Felis catus Proteasome subunit alpha type (PSMA4)

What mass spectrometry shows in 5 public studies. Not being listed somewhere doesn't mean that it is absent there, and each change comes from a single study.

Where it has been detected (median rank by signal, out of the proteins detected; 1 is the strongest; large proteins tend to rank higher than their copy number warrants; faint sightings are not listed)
- oocytes — no. 930 of 3200 (1 study)
- skeletal muscle — no. 750 of 2100 (1 study)
- renal cortex — no. 890 of 2600 (1 study)
- connective tissue — no. 750 of 1800 (1 study)
- brain — no. 740 of 1300 (1 study)
- blood serum — no. 820 of 1600 (1 study)
- renal medulla — no. 1100 of 2400 (1 study)